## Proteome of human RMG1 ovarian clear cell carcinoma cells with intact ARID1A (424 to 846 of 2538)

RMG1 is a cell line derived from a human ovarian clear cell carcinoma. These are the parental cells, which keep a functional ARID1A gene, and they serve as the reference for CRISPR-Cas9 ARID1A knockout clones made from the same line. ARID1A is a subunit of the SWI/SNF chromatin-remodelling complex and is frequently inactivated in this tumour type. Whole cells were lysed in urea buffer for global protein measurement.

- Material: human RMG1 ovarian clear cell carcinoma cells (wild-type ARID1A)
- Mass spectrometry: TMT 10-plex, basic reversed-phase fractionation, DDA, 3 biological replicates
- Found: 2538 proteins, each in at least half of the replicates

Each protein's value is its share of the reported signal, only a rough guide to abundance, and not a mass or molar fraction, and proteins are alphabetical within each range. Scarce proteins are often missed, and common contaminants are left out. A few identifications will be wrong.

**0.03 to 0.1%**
ACAA2; ACADVL; ACIN1; ACO1; ACO2; ACTN1; ACTR2; ACTR3; AGK; AHSA1; AIFM1; AIMP1; AKR1A1; ALDH16A1; ALDH6A1; ALDH9A1; ANP32A; ANXA11; ANXA7; AP2M1; APRT; ARF4; ARHGAP1; ARL8A/ARL8B; ARPC5; ARPC5L; ASPH; ATAD3A; ATP1B3.
ATP5MG; ATP5PD; ATP5PO; BRK1; BSG; BUB3; BZW1; CALU; CAND1; CAPG; CAPN2; CAPRIN1; CAPZB; CBS; CCAR1; CD47; CD59; CDV3; CNPY2; COIL; CORO1C; COTL1; COX4I1; COX5B; CPD; CPSF7; CPT2; CS; CTBP1.
CTTN; CYB5R1; CYP27A1; DAD1; DBI; DCTN2; DDX1; DDX39B/DDX39A; DDX46; DDX56; DECR1; DLAT; DLD; DPP4; DSP; ECHS1; EDF1; EIF3C/EIF3CL; EIF3G; EIF3I; EIF4B; EIF5; EIF5B; EIF6; ELAVL1/ELAVL2/ELAVL4; EPCAM; EPS8L2; ESD; ESYT1.
FAM120A; FARSA; FARSB; FBL; FEN1; FKBP3; FKBP4; FLII; FLOT1; FTSJ3; FUS; FXR1; GALE; GDA; GNAI1; GNS; GOLGB1; GOT1; GPD2; GPX7; GSS; GTPBP4; HARS1; HCFC1; HEATR1; HMGCL; HNRNPDL; HNRNPF; HNRNPH1.
HNRNPUL2; HP1BP3; HSD17B12; HSD17B2; HUWE1; IARS1; IARS2; ICAM1; IDE; IDH1; IGF2BP1; IGF2BP2; ILF2; IMPDH2; IPO7; IQGAP1; JPT1; KHDRBS1; LAMP1; LEMD2; LETM1; LMAN2; LSM3; MAGT1; MANF; MAP4; MAPK1; MAT2A; MIF.
MRTO4; MT-CO2; MTHFD2; MVP; MYO1C; NAA15; NAP1L4; NAT10; NCLN; NDUFB10; NDUFB4; NME1; NPC1; NSF; NUDC; NUDT5; NUP93; OGDH; P4HA1; PAFAH1B3; PALM2AKAP2; PC; PCBD1; PCK2; PCNA; PDCD5; PDHA1; PEBP1; PES1.
PFDN2; PGM3; PGRMC1; PGRMC2; PLD3; PML; PNN; PNP; PNPO; POR; PPM1G; PPP1CB; PRDX4; PRKAR2A; PRMT1; PSIP1; PSMA1; PSMA6; PSMC3; PSMC6; PSMD1; PSMD11; PSMD13; PSMD8; PSME1; PSPC1; PTMA; PTPN11; PTTG1IP.
RAB5C; RAB8A/RAB8B; RAC1/RAC3/RAC2; RAD50; RALY; RANBP2; RBBP4; RCC2; RDX; REEP5; RHOA/RHOC; RNPEP; RPL12; RPL13A/RPL13AP3; RPL14; RPL17; RPL18A; RPL21; RPL27; RPL31; RPL35; RPL36; RPL37; RPL38; RPL9; RPLP2; RPN2; RPS10/RPS10P5; RPS27L/RPS27.
RPS6; RPS8; RRS1; RTCB; RTN4; S100A13; SAE1; SAFB2; SAP18; SARNP; SARS1; SBDS; SCARB2; SCP2; SDHA; SEC61A1; SEC61B; SERBP1; SERPINB1; SF3A1; SF3A2; SFN; SFXN1; SLC1A5; SLC25A13; SLC25A24; SLC25A4; SLC34A2; SLC7A5.
SNRPA1; SNRPB2; SNRPD2; SNRPD3; SPAG9; SPR; SRP14; SRSF7; SRSF9; SSB; SSRP1; STOML2; SUGT1; SUPT16H; SURF6; SYNGR2; TACSTD2; TAF15; TAP2; TBCB; TFAM; TFG; TGM2; TIMM50; TM9SF3; TMED5; TMED9; TMPO; TMSB4X.
TPD52L2; TPM4; TWF1; TXNRD1; U2AF1/U2AF1L4; UBE2M; UBR4; UGT1A6/UGT1A8/UGT1A10/…; UPF1; UQCRC1; UQCRC2; USO1; UXS1; VAPB; VPS26A; WARS1; XRN2; ZYX.

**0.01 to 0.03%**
ABCE1; ACP1; ACSF2; ACSL3; AP2B1; APEH; API5; APMAP; ARHGDIA; ATP6V1B2; ATP6V1E1; BTF3L4; CBX5.
CCAR2; CD2BP2; CD44; CDC37; CDK11B/CDK11A; CDK9; CEBPZ; CHTOP; COL18A1; COL4A2; COPB1; COX6C; CSNK2B.
CTNND1; CTSZ; CYB5B; DDX18; DDX52; DENR; DHX30; DPM1; EEA1; EFTUD2; EIF3J; EIF5A/EIF5A2; ERO1A.
FAM3C; H1-10; HDLBP; HIBADH; HINT2; HLA-B/HLA-C; HMGA2; HSPA4L; HTATIP2; IDH3A; IGF2BP3; IPO4; IVD.
KPNA2; LIN7C; LMAN1; LTA4H; LUC7L2; MAPRE1; MMAB; MTDH; MYH10; NAMPT; NCSTN; NDUFAF2; NMT1.
NOL6; NOMO3; NUP98; PBXIP1; PEPD; PGM2; PMPCB; PRDX5; PRPF6; PSMA2; PSMB5; PSMC4; PUS1.
PYCR1; QPRT; RAB1B; RAB2A; RCC1; RPL10A; RPL22; RPL36A; SAMM50; SCCPDH; SCPEP1; SEC22B; SF1.
SF3B6; SLC2A1; SLC7A8; SLIRP; SLTM; SMS; SNX5; SPINT1; SRM; SRPRA; SUB1; SUCLG1; SUGP2.
TJP2; TMED10; TMEM33; TOMM22; TOMM40; TOR1AIP1; TUBA4A; VARS1; VPS35; XPNPEP1; ZC3H18.